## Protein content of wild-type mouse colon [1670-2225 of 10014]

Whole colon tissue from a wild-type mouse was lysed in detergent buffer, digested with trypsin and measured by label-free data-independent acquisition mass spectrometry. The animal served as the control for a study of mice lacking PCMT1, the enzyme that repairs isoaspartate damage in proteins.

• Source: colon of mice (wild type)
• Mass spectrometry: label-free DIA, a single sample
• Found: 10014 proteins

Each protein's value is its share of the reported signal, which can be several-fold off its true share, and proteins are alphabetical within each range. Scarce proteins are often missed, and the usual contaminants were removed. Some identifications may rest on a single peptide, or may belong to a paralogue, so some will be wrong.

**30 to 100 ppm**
Acetoacetyl-CoA synthetase (Aacs); Arylacetamide deacetylase (Aadac); Alanyl-tRNA editing protein Aarsd1 (Aarsd1); Abl interactor 1 (Abi1); Acetyl-CoA carboxylase 1 (Acaca); Isobutyryl-CoA dehydrogenase, mitochondrial (Acad8); Medium-chain specific acyl-CoA dehydrogenase, mitochondrial (Acadm); Apoptotic chromatin condensation inducer in the nucleus (Acin1); Acyl-coenzyme A thioesterase 1 (Acot1); Acyl-coenzyme A thioesterase 13 (Acot13); Acyl-coenzyme A thioesterase 9, mitochondrial (Acot9); Peroxisomal acyl-coenzyme A oxidase 1 (Acox1); Lysophosphatidic acid phosphatase type 6 (Acp6); Long-chain-fatty-acid--CoA ligase 5 (Acsl5); Acyl-coenzyme A synthetase ACSM3, mitochondrial (Acsm3); Actin, gamma-enteric smooth muscle (Actg2); Actin-related protein 10 (Actr10); Beta-centractin (Actr1b); Actin-related protein 3B (Actr3b); ADP-ribosylhydrolase ARH3 (Adprs); Afadin (Afdn); Uncharacterized protein C11orf96 homolog (Ag2); Putative adenosylhomocysteinase 3 (Ahcyl2).
AH receptor-interacting protein (Aip); A-kinase anchor protein 12 (Akap12); Aflatoxin B1 aldehyde reductase member 2 (Akr7a2); RAC-alpha serine/threonine-protein kinase (Akt1); Delta-aminolevulinic acid dehydratase (Alad); Aldehyde dehydrogenase family 3 member A2 (Aldh3a2); Methylmalonate-semialdehyde/malonate-semialdehyde dehydrogenase [acylating], mitochondrial (Aldh6a1); Fructose-bisphosphate aldolase B (Aldob); Dolichyl-phosphate beta-glucosyltransferase (Alg5); Ankyrin repeat domain-containing protein 13A (Ankrd13a); Ankyrin repeat and SAM domain-containing protein 1A (Anks1a); AP-3 complex subunit beta-1 (Ap3b1); MICOS complex subunit Mic27 (Apool); Aquaporin-4 (Aqp4); ADP-ribosylation factor-related protein 1 (Arfrp1); Rho GTPase-activating protein 17 (Arhgap17); Armadillo repeat-containing protein 10 (Armc10); Actin-related protein 2/3 complex subunit 5-like protein (Arpc5l); cAMP-regulated phosphoprotein 19 (Arpp19); Outer mitochondrial transmembrane helix translocase (Atad1); Ubiquitin-like-conjugating enzyme ATG3 (Atg3); Atlastin-1 (Atl1); Atlastin-3 (Atl3).
Endoplasmic reticulum transmembrane helix translocase (Atp13a1); Sodium/potassium-transporting ATPase subunit beta-2 (Atp1b2); Plasma membrane calcium-transporting ATPase 1 (Atp2b1); V-type proton ATPase 16 kDa proteolipid subunit c (Atp6v0c); V-type proton ATPase subunit G 1 (Atp6v1g1); Lipid droplet-regulating VLDL assembly factor AUP1 (Aup1); Beta-1,4 N-acetylgalactosaminyltransferase 1 (B4galnt1); Beta-1,4 N-acetylgalactosaminyltransferase 2 (B4galnt2); BAG family molecular chaperone regulator 3 (Bag3); BAR/IMD domain-containing adapter protein 2-like 1 (Baiap2l1); Brain acid soluble protein 1 (Basp1); B-cell CLL/lymphoma 7 protein family member C (Bcl7c); Dual E2 ubiquitin-conjugating enzyme/E3 ubiquitin-protein ligase BIRC6 (Birc6); Bcl-2-related ovarian killer protein (Bok); Ribosome biogenesis protein BRX1 homolog (Brix1); Butyrophilin subfamily 2 member A2 (Btn2a2); Bystin (Bysl); Glycoprotein-N-acetylgalactosamine 3-beta-galactosyltransferase 1 (C1galt1); Complement C3 (C3); Calcium-binding protein 39-like (Cab39l); Calcium/calmodulin-dependent protein kinase type II subunit gamma (Camk2g); Macrophage-capping protein (Capg); Cysteine--tRNA ligase, cytoplasmic (Cars1).
Cystathionine beta-synthase (Cbs); Chromobox protein homolog 5 (Cbx5); Cell division cycle and apoptosis regulator protein 1 (Ccar1); PAT complex subunit CCDC47 (Ccdc47); OX-2 membrane glycoprotein (Cd200); CD44 antigen (Cd44); CD63 antigen (Cd63); Translation initiation factor eIF2 assembly protein (Cdc123); Cell division cycle 5-like protein (Cdc5l); CDP-diacylglycerol--inositol 3-phosphatidyltransferase (Cdipt); Cyclin-dependent kinase 2 (Cdk2); CDK5 regulatory subunit-associated protein 3 (Cdk5rap3); CUGBP Elav-like family member 1 (Celf1); Centrosomal protein of 135 kDa (Cep135); Choline/ethanolaminephosphotransferase 1 (Cept1); Ceramide synthase 2 (Cers2); Carboxylesterase 1D (Ces1d); Pyrethroid hydrolase Ces2e (Ces2e); Cingulin (Cgn); Calcium homeostasis endoplasmic reticulum protein (Cherp); Charged multivesicular body protein 1B1 (Chmp1b1); Charged multivesicular body protein 1B2 (Chmp1b2); Carbohydrate sulfotransferase 4 (Chst4).
Anamorsin (Ciapin1); Creatine kinase M-type (Ckm); Claudin-3 (Cldn3); Dual specificity protein kinase CLK2 (Clk2); Putative lipid scramblase CLPTM1 (Clptm1); N-acylneuraminate cytidylyltransferase (Cmas); UMP-CMP kinase 2, mitochondrial (Cmpk2); Collagen alpha-1(III) chain (Col3a1); Collagen alpha-1(VI) chain (Col6a1); Procollagen galactosyltransferase 1 (Colgalt1); Coatomer subunit gamma-2 (Copg2); COP9 signalosome complex subunit 2 (Cops2); COP9 signalosome complex subunit 4 (Cops4); COP9 signalosome complex subunit 8 (Cops8); Ubiquinone biosynthesis protein COQ9, mitochondrial (Coq9); Ceruloplasmin (Cp); Copine-8 (Cpne8); Complement component receptor 1-like protein (Cr1l); Adapter molecule crk (Crk); Lambda-crystallin homolog (Cryl1); Quinone oxidoreductase (Cryz); Tyrosine-protein kinase CSK (Csk); Cysteine and glycine-rich protein 2 (Csrp2).
Cleavage stimulation factor subunit 2 (Cstf2); C-terminal-binding protein 1 (Ctbp1); CST complex subunit CTC1 (Ctc1); Cystathionine gamma-lyase (Cth); Beta-catenin-like protein 1 (Ctnnbl1); CTP synthase 1 (Ctps1); Cathepsin B (Ctsb); Dipeptidyl peptidase 1 (Ctsc); Cathepsin Z (Ctsz); Cullin-1 (Cul1); Cullin-2 (Cul2); Cytochrome b-245 chaperone 1 (Cybc1); Cytochrome P450 20A1 (Cyp20a1); CXXC motif containing zinc binding protein (Czib); Small ribosomal subunit protein mS29 (Dap3); Death-associated protein kinase 2 (Dapk2); DDB1- and CUL4-associated factor 10 (Dcaf10); Dephospho-CoA kinase domain-containing protein (Dcakd); DCN1-like protein 1 (Dcun1d1); ATP-dependent RNA helicase DDX18 (Ddx18); ATP-dependent RNA helicase DDX19A (Ddx19a); Probable ATP-dependent RNA helicase DDX46 (Ddx46); ATP-dependent RNA helicase DDX54 (Ddx54).
Deoxyribose-phosphate aldolase (Dera); Protein diaphanous homolog 1 (Diaph1); Disks large homolog 1 (Dlg1); DnaJ homolog subfamily C member 10 (Dnajc10); DnaJ homolog subfamily C member 9 (Dnajc9); Diphthine methyltransferase (Dph7); Desmocollin-2 (Dsc2); E3 ubiquitin-protein ligase DTX3L (Dtx3l); Cytoplasmic dynein 1 light intermediate chain 1 (Dync1li1); Cytoplasmic dynein 1 light intermediate chain 2 (Dync1li2); 3-beta-hydroxysteroid-Delta(8),Delta(7)-isomerase (Ebp); Enoyl-CoA hydratase, mitochondrial (Echs1); Enhancer of mRNA-decapping protein 3 (Edc3); Enhancer of mRNA-decapping protein 4 (Edc4); Peroxisomal bifunctional enzyme (Ehhadh); Eukaryotic translation initiation factor 1A (Eif1a); Interferon-induced, double-stranded RNA-activated protein kinase (Eif2ak2); Eukaryotic translation initiation factor 4 gamma 3 (Eif4g3); Elongator complex protein 1 (Elp1); ER membrane protein complex subunit 1 (Emc1); ER membrane protein complex subunit 6 (Emc6); ER membrane protein complex subunit 8 (Emc8); Emerin (Emd).
Echinoderm microtubule-associated protein-like 1 (Eml1); Echinoderm microtubule-associated protein-like 2 (Eml2); Echinoderm microtubule-associated protein-like 4 (Eml4); Endonuclease domain-containing 1 protein (Endod1); Enolase-phosphatase E1 (Enoph1); MLV-related proviral Env polyprotein (ENV1); Transcription and mRNA export factor ENY2 (Eny2); Band 4.1-like protein 2 (Epb41l2); Ephrin type-A receptor 1 (Epha1); Epidermal growth factor receptor substrate 15-like 1 (Eps15l1); Epidermal growth factor receptor kinase substrate 8-like protein 2 (Eps8l2); Erbin (Erbin); Endoplasmic reticulum metallopeptidase 1 (Ermp1); Epithelial splicing regulatory protein 2 (Esrp2); Protein Noxp20 (Fam114a1); Protein FAM234A (Fam234a); Phenylalanine--tRNA ligase alpha subunit (Farsa); Fibulin-1 (Fbln1); Peptidyl-prolyl cis-trans isomerase FKBP10 (Fkbp10); Peptidyl-prolyl cis-trans isomerase FKBP9 (Fkbp9); Protein flightless-1 homolog (Flii); Formin-like protein 2 (Fmnl2); Protein FRG1 (Frg1).
Alpha-(1,6)-fucosyltransferase (Fut8); RNA-binding protein FXR1 (Fxr1); Large ribosomal subunit protein mL64 (Gadd45gip1); N-acetylgalactosamine kinase (Galk2); Polypeptide N-acetylgalactosaminyltransferase 12 (Galnt12); Polypeptide N-acetylgalactosaminyltransferase 3 (Galnt3); Polypeptide N-acetylgalactosaminyltransferase 4 (Galnt4); Glutamine amidotransferase-like class 1 domain-containing protein 1 (Gatd1); Guanylate-binding protein 3 (Gbp3); Vitamin D-binding protein (Gc); Stalled ribosome sensor GCN1 (Gcn1); Guanine deaminase (Gda); Lysophospholipase D GDPD1 (Gdpd1); ATPase GET3 (Get3); PDZ domain-containing protein GIPC2 (Gipc2); Mannose-1-phosphate guanylyltransferase regulatory subunit alpha (Gmppa); Guanine nucleotide-binding protein G(I)/G(S)/G(T) subunit beta-1 (Gnb1); Guanine nucleotide-binding protein G(I)/G(S)/G(O) subunit gamma-12 (Gng12); Guanine nucleotide-binding protein-like 3-like protein (Gnl3l); Glucosamine 6-phosphate N-acetyltransferase (Gnpnat1); Golgin subfamily A member 3 (Golga3); Gephyrin (Gphn); COP9 signalosome complex subunit 1 (Gps1).
Growth factor receptor-bound protein 7 (Grb7); G-rich sequence factor 1 (Grsf1); Gasdermin-A (Gsdma); Glycogen synthase kinase-3 beta (Gsk3b); Eukaryotic peptide chain release factor GTP-binding subunit ERF3B (Gspt2); Glutathione S-transferase A2 (Gsta2); GTP-binding protein 1 (Gtpbp1); GTP-binding protein 4 (Gtpbp4); Interferon-induced very large GTPase 1 (Gvin1); Histone H2B type 2-E (H2bc21); Histone acetyltransferase type B catalytic subunit (Hat1); Hematopoietic lineage cell-specific protein (Hcls1); 3-hydroxyisobutyryl-CoA hydrolase, mitochondrial (Hibch); High mobility group nucleosome-binding domain-containing protein 5 (Hmgn5); Hepatocyte nuclear factor 4-alpha (Hnf4a); Heterogeneous nuclear ribonucleoprotein L-like (Hnrnpll); Hippocalcin-like protein 1 (Hpcal1); Heat shock 70 kDa protein 12B (Hspa12b); Heat shock 70 kDa protein 13 (Hspa13); E3 ubiquitin-protein ligase HUWE1 (Huwe1); Huntingtin-interacting protein K (Hypk); Isoleucine--tRNA ligase, mitochondrial (Iars2); Interferon-induced helicase C domain-containing protein 1 (Ifih1).
Immunoglobulin-binding protein 1 (Igbp1); Cation-independent mannose-6-phosphate receptor (Igf2r); Protein Red (Ik); Mitochondrial inner membrane protease subunit 1 (Immp1l); Inhibitor of growth protein 3 (Ing3); Inositol polyphosphate 1-phosphatase (Inpp1); Insulin-like peptide INSL5 (Insl5); Importin-4 (Ipo4); Interferon regulatory factor 2-binding protein 2 (Irf2bp2); Ubiquitin-like protein ISG15 (Isg15); Integrin alpha-2 (Itga2); Integrin alpha-3 (Itga3); Integrin alpha-7 (Itga7); Inositol 1,4,5-trisphosphate-gated calcium channel ITPR3 (Itpr3); Protein jagunal homolog 1 (Jagn1); Kinesin-like protein KIF19 (Kif19); Beta-klotho (Klb); Outer kinetochore KNL1 complex subunit KNL1 (Knl1); Importin subunit alpha-4 (Kpna3); Laminin subunit alpha-4 (Lama4); LanC-like protein 2 (Lancl2); La-related protein 4 (Larp4); LETM1 domain-containing protein 1 (Letmd1).
LIM domain and actin-binding protein 1 (Lima1); Protein lin-7 homolog C (Lin7c); Leiomodin-1 (Lmod1); Prolow-density lipoprotein receptor-related protein 1 (Lrp1); Leucine-rich repeat-containing protein 14 (Lrrc14); Protein LSM14 homolog A (Lsm14a); U6 snRNA-associated Sm-like protein LSm5 (Lsm5); Cell growth-regulating nucleolar protein (Lyar); Ly6/PLAUR domain-containing protein 8 (Lypd8); Protein LZIC (Lzic); Cation-dependent mannose-6-phosphate receptor (M6pr); Protein mago nashi homolog (Magoh); Protein MAL2 (Mal2); Microtubule-associated protein 6 (Map6); Multiple coagulation factor deficiency protein 2 homolog (Mcfd2); Magnesium-dependent phosphatase 1 (Mdp1); NADP-dependent malic enzyme (Me1); NAD-dependent malic enzyme, mitochondrial (Me2); Protein MEMO1 (Memo1); Mitofusin-1 (Mfn1); Transport and Golgi organization protein 1 homolog (Mia3); Ubiquitin carboxyl-terminal hydrolase MINDY-1 (Mindy1); Protein MIX23 (Mix23).
MOB-like protein phocein (Mob4); Molybdopterin synthase catalytic subunit (Mocs2); Mannose-P-dolichol utilization defect 1 protein (Mpdu1); Large ribosomal subunit protein uL14m (Mrpl14); Large ribosomal subunit protein uL18m (Mrpl18); Large ribosomal subunit protein uL2m (Mrpl2); Large ribosomal subunit protein bL20m (Mrpl20); Large ribosomal subunit protein bL21m (Mrpl21); Large ribosomal subunit protein bL28m (Mrpl28); Large ribosomal subunit protein uL4m (Mrpl4); Large ribosomal subunit protein mL46 (Mrpl46); Large ribosomal subunit protein uL29m (Mrpl47); Large ribosomal subunit protein mL49 (Mrpl49); Large ribosomal subunit protein mL50 (Mrpl50); Small ribosomal subunit protein bS21m (Mrps21); Small ribosomal subunit protein mS22 (Mrps22); Small ribosomal subunit protein mS23 (Mrps23); Small ribosomal subunit protein uS9m (Mrps9); mRNA turnover protein 4 homolog (Mrto4); DNA mismatch repair protein Msh6 (Msh6); RNA-binding protein Musashi homolog 2 (Msi2); Metastasis-associated protein MTA2 (Mta2); Mitochondrial carrier homolog 1 (Mtch1).
Monofunctional C1-tetrahydrofolate synthase, mitochondrial (Mthfd1l); Exosome RNA helicase MTR4 (Mtrex); Protein MTSS 1 (Mtss1); Metaxin-2 (Mtx2); Diphosphomevalonate decarboxylase (Mvd); Myelin expression factor 2 (Myef2); Myosin-10 (Myh10); Unconventional myosin-Ia (Myo1a); Unconventional myosin-Ib (Myo1b); Unconventional myosin-Ie (Myo1e); N-alpha-acetyltransferase 16, NatA auxiliary subunit (Naa16); N-alpha-acetyltransferase 25, NatB auxiliary subunit (Naa25); N-acetyl-D-glucosamine kinase (Nagk); Gamma-soluble NSF attachment protein (Napg); Neurocalcin-delta (Ncald); Neural cell adhesion molecule 1 (Ncam1); SH2/SH3 adapter protein Nck1 (Nck1); Nuclear receptor coactivator 5 (Ncoa5); NADH dehydrogenase [ubiquinone] 1 alpha subcomplex subunit 13 (Ndufa13); NADH dehydrogenase [ubiquinone] 1 alpha subcomplex subunit 9, mitochondrial (Ndufa9); NADH dehydrogenase [ubiquinone] 1 beta subcomplex subunit 1 (Ndufb1); NADH dehydrogenase [ubiquinone] 1 beta subcomplex subunit 11, mitochondrial (Ndufb11); NADH dehydrogenase [ubiquinone] 1 beta subcomplex subunit 5, mitochondrial (Ndufb5).
Serine/threonine-protein kinase Nek9 (Nek9); Neudesin (Nenf); NHL repeat-containing protein 2 (Nhlrc2); Protein NipSnap homolog 2 (Nipsnap2); Protein NipSnap homolog 3B (Nipsnap3b); NmrA-like family domain-containing protein 1 (Nmral1); Glycylpeptide N-tetradecanoyltransferase 1 (Nmt1); Nucleolar protein 4-like (Nol4l); Probable aminopeptidase NPEPL1 (Npepl1); Neuroplastin (Nptn); Nuclear receptor subfamily 2 group F member 6 (Nr2f6); Nardilysin (Nrdc); Sterol-4-alpha-carboxylate 3-dehydrogenase, decarboxylating (Nsdhl); Cytosolic 5'-nucleotidase 3A (Nt5c3a); 7-methylguanosine phosphate-specific 5'-nucleotidase (Nt5c3b); NEDD8 ultimate buster 1 (Nub1); Bis(5'-nucleosyl)-tetraphosphatase [asymmetrical] (Nudt2); Nuclear pore complex protein Nup214 (Nup214); Nuclear pore complex protein Nup54 (Nup54); 2'-5'-oligoadenylate synthase-like protein 2 (Oasl2); Ubiquitin thioesterase OTUB1 (Otub1); Platelet-activating factor acetylhydrolase IB subunit beta (Pafah1b1); Serine/threonine-protein kinase PAK 1 (Pak1).
Protein PBDC1 (Pbdc1); Propionyl-CoA carboxylase alpha chain, mitochondrial (Pcca); ProSAAS (Pcsk1n); Proprotein convertase subtilisin/kexin type 9 (Pcsk9); Choline-phosphate cytidylyltransferase A (Pcyt1a); Protein RRP5 homolog (Pdcd11); Programmed cell death protein 5 (Pdcd5); Pyruvate dehydrogenase protein X component, mitochondrial (Pdhx); [Pyruvate dehydrogenase (acetyl-transferring)] kinase isozyme 3, mitochondrial (Pdk3); Peflin (Pef1); Prefoldin subunit 5 (Pfdn5); Glycerol-3-phosphate phosphatase (Pgp); Phosphatidylinositol-binding clathrin assembly protein (Picalm); GPI-anchor transamidase component PIGT (Pigt); Type 2 phosphatidylinositol 4,5-bisphosphate 4-phosphatase (Pip4p2); Phospholipase A and acyltransferase 3 (Plaat3); Multifunctional procollagen lysine hydroxylase and glycosyltransferase LH3 (Plod3); Plastin-3 (Pls3); Plexin-B2 (Plxnb2); Polymerase delta-interacting protein 3 (Poldip3); DNA-directed RNA polymerases I and III subunit RPAC1 (Polr1c); DNA-directed RNA polymerase II subunit RPB2 (Polr2b); DNA-directed RNA polymerases I, II, and III subunit RPABC1 (Polr2e).
DNA-directed RNA polymerases I, II, and III subunit RPABC5 (Polr2l); Serum paraoxonase/arylesterase 2 (Pon2); Protein phosphatase methylesterase 1 (Ppme1); Protein phosphatase 1 regulatory subunit 21 (Ppp1r21); Serine/threonine-protein phosphatase 2A 56 kDa regulatory subunit alpha isoform (Ppp2r5a); Serine/threonine-protein phosphatase 2A 56 kDa regulatory subunit beta isoform (Ppp2r5b); Serine/threonine-protein phosphatase 2A 56 kDa regulatory subunit gamma isoform (Ppp2r5c); Serine/threonine-protein phosphatase 2B catalytic subunit beta isoform (Ppp3cb); Serine/threonine-protein phosphatase 5 (Ppp5c); Serine/threonine-protein phosphatase 6 catalytic subunit (Ppp6c); Guanine nucleotide-exchange factor SEC12 (Preb); Prolargin (Prelp); 5'-AMP-activated protein kinase subunit beta-1 (Prkab1); Pre-mRNA-processing factor 40 homolog A (Prpf40a); Pre-mRNA-processing factor 6 (Prpf6); Ribose-phosphate pyrophosphokinase 1 (Prps1); Protein PRRC2A (Prrc2a); Serine protease 42 (Prss42); Proteasome assembly chaperone 2 (Psmg2); Prostaglandin E synthase 2 (Ptges2); Prostaglandin F2 receptor negative regulator (Ptgfrn); Prostaglandin reductase-3 (Ptgr3); Prostaglandin G/H synthase 1 (Ptgs1).
Focal adhesion kinase 1 (Ptk2); Dihydropteridine reductase (Qdpr); Rab11 family-interacting protein 5 (Rab11fip5); Ras-related protein Rab-1B (Rab1b); Ras-related protein Rab-27A (Rab27a); Ras-related protein Rab-28 (Rab28); Ras-related protein Rab-5B (Rab5b); Ras-related C3 botulinum toxin substrate 1 (Rac1); Double-strand-break repair protein rad21 homolog (Rad21); Ras-related protein Rap-1b (Rap1b); Serine hydrolase RBBP9 (Rbbp9); Retinol dehydrogenase 11 (Rdh11); Regenerating islet-derived protein 3-gamma (Reg3g); Resistin-like beta (Retnlb); Mitochondrial Rho GTPase 2 (Rhot2); Regulator of microtubule dynamics protein 3 (Rmdn3); E3 ubiquitin-protein ligase RNF114 (Rnf114); RNA-binding protein with serine-rich domain 1 (Rnps1); Rho-associated protein kinase 2 (Rock2); Replication protein A 70 kDa DNA-binding subunit (Rpa1); Ribosomal protein eL22-like 1 (Rpl22l1); Large ribosomal subunit protein uL30-like 1 (Rpl7l1); Small ribosomal subunit protein uS12 (Rps23).
RWD domain-containing protein 1 (Rwdd1); Protein S100-A4 (S100a4); Histone deacetylase complex subunit SAP18 (Sap18); U4/U6.U5 tri-snRNP-associated protein 1 (Sart1); DNA-binding protein SATB2 (Satb2); Secretory carrier-associated membrane protein 1 (Scamp1); Secretory carrier-associated membrane protein 2 (Scamp2); Secretory carrier-associated membrane protein 4 (Scamp4); Acyl-CoA desaturase 1 (Scd1); Secretogranin-2 (Scg2); Stromal cell-derived factor 2-like protein 1 (Sdf2l1); Thioredoxin reductase-like selenoprotein T (Selenot); Septin-8 (Septin8); Serine hydrolase-like protein (Serhl); Serine protease inhibitor A3K (Serpina3k); Splicing factor 3B subunit 5 (Sf3b5); Splicing factor, proline- and glutamine-rich (Sfpq); Sphingosine-1-phosphate lyase 1 (Sgpl1); Small glutamine-rich tetratricopeptide repeat-containing protein alpha (Sgta); SH3 domain-binding protein 1 (Sh3bp1); SH3 domain-binding protein 5 (Sh3bp5); Endophilin-A2 (Sh3gl1); SH3 domain-containing YSC84-like protein 1 (Sh3yl1).
Shootin-1 (Shtn1); Sigma non-opioid intracellular receptor 1 (Sigmar1); Monocarboxylate transporter 1 (Slc16a1); Electrogenic aspartate/glutamate antiporter SLC25A12, mitochondrial (Slc25a12); Mitochondrial adenyl nucleotide antiporter SLC25A24 (Slc25a24); Chloride anion exchanger (Slc26a3); Solute carrier family 2, facilitated glucose transporter member 1 (Slc2a1); CMP-sialic acid transporter (Slc35a1); UDP-galactose translocator (Slc35a2); Choline transporter-like protein 1 (Slc44a1); High affinity cationic amino acid transporter 1 (Slc7a1); STE20-like serine/threonine-protein kinase (Slk); Structural maintenance of chromosomes protein 1A (Smc1a); Structural maintenance of chromosomes flexible hinge domain-containing protein 1 (Smchd1); Essential MCU regulator, mitochondrial (Smdt1); Nonsense-mediated mRNA decay factor SMG7 (Smg7); Cyclic GMP-AMP phosphodiesterase SMPDL3A (Smpdl3a); WD40 repeat-containing protein SMU1 (Smu1); Beta-2-syntrophin (Sntb2); SNW domain-containing protein 1 (Snw1); Sorting nexin-9 (Snx9); Protein SON (Son); Sortilin (Sort1).
SPARC (Sparc); Signal peptide peptidase-like 2A (Sppl2a); SPRY domain-containing protein 4 (Spryd4); Serine palmitoyltransferase 2 (Sptlc2); Proto-oncogene tyrosine-protein kinase Src (Src); Sarcalumenin (Srl); Spermidine synthase (Srm); Signal recognition particle subunit SRP68 (Srp68); Suppressor of tumorigenicity 14 protein homolog (St14); STE20/SPS1-related proline-alanine-rich protein kinase (Stk39); Stomatin-like protein 2, mitochondrial (Stoml2); Syntaxin-7 (Stx7); Syntaxin-binding protein 3 (Stxbp3); Sushi domain-containing protein 2 (Susd2); Synaptogyrin-2 (Syngr2); Antigen peptide transporter 2 (Tap2); Transducin beta-like protein 2 (Tbl2); FAST kinase domain-containing protein 4 (Tbrg4); Transcription elongation factor A protein 1 (Tcea1); Transcription elongation regulator 1 (Tcerg1); Treacle protein (Tcof1); Tudor domain-containing protein 3 (Tdrd3); Calcineurin B homologous protein 3 (Tesc).
Transcription factor A, mitochondrial (Tfam); Acyl-coenzyme A thioesterase THEM4 (Them4); THO complex subunit 2 (Thoc2); Thimet oligopeptidase (Thop1); Thrombospondin type-1 domain-containing protein 7A (Thsd7a); THUMP domain-containing protein 1 (Thumpd1); Thymocyte nuclear protein 1 (Thyn1); Nucleolysin TIAR (Tial1); Mitochondrial import inner membrane translocase subunit Tim8 A (Timm8a1); Mitochondrial import inner membrane translocase subunit Tim8 B (Timm8b); TIP41-like protein (Tiprl); Tight junction protein 2 (Tjp2); Tight junction protein ZO-3 (Tjp3); Talin-2 (Tln2); Transmembrane 9 superfamily member 1 (Tm9sf1); Transmembrane emp24 domain-containing protein 2 (Tmed2); Transmembrane protein 209 (Tmem209); Transmembrane protein 254 (Tmem254); Transmembrane protein 33 (Tmem33); Tropomodulin-3 (Tmod3); Thioredoxin-related transmembrane protein 2 (Tmx2); Protein disulfide-isomerase TMX3 (Tmx3); Transportin-3 (Tnpo3).
Mitochondrial import receptor subunit TOM5 homolog (Tomm5); DNA topoisomerase 2-alpha (Top2a); E3 ubiquitin-protein ligase TRIP12 (Trip12); Telomerase RNA component interacting RNase (Trir); Multifunctional methyltransferase subunit TRM112-like protein (Trmt112); CCA tRNA nucleotidyltransferase 1, mitochondrial (Trnt1); Elongation factor Ts, mitochondrial (Tsfm); Translin-associated protein X (Tsnax); Tubulin--tyrosine ligase-like protein 12 (Ttll12); Tubulin beta-2B chain (Tubb2b); Twinfilin-2 (Twf2); Thioredoxin, mitochondrial (Txn2); Thioredoxin domain-containing protein 15 (Txndc15); Thymidylate synthase (Tyms); Ubiquitin-like modifier-activating enzyme 6 (Uba6); Ubiquitin-conjugating enzyme E2 D2 (Ube2d2); Ubiquitin domain-containing protein UBFD1 (Ubfd1); Ubiquitin-like protein 4A (Ubl4a); Ubiquitin-like domain-containing CTD phosphatase 1 (Ublcp1); Ubiquilin-1 (Ubqln1); Nucleolar transcription factor 1 (Ubtf); Uridine-cytidine kinase 1 (Uck1); Ufm1-specific protease 2 (Ufsp2).
UDP-glucuronosyltransferase 1A6 (Ugt1a6); UDP-glucuronosyltransferase 2A3 (Ugt2a3); Uridine 5'-monophosphate synthase (Umps); Ubiquinol-cytochrome c reductase complex assembly factor 2 (Uqcc2); Uroporphyrinogen decarboxylase (Urod); Ubiquitin carboxyl-terminal hydrolase 10 (Usp10); Ubiquitin carboxyl-terminal hydrolase 4 (Usp4); Ubiquitin carboxyl-terminal hydrolase 7 (Usp7); Ubiquitin carboxyl-terminal hydrolase 9X (Usp9x); Vesicle-associated membrane protein 3 (Vamp3); Prefoldin subunit 3 (Vbp1); Vitamin K epoxide reductase complex subunit 1-like protein 1 (Vkorc1l1); Vacuolar ATPase assembly integral membrane protein Vma21 (Vma21); Vacuolar protein sorting-associated protein 26A (Vps26a); Serine/threonine-protein kinase VRK1 (Vrk1); Serine/threonine-protein kinase VRK2 (Vrk2); von Willebrand factor A domain-containing protein 1 (Vwa1); Exportin-7 (Xpo7); 5'-3' exoribonuclease 2 (Xrn2); Y-box-binding protein 3 (Ybx3); Protein YIPF4 (Yipf4); ATP-dependent zinc metalloprotease YME1L1 (Yme1l1); Zinc finger and BTB domain-containing protein 7A (Zbtb7a).
Zinc finger CCCH-type antiviral protein 1 (Zc3hav1); Palmitoyltransferase ZDHHC13 (Zdhhc13); Zymogen granule membrane protein 16 (Zg16); Zinc finger protein ZPR1 (Zpr1).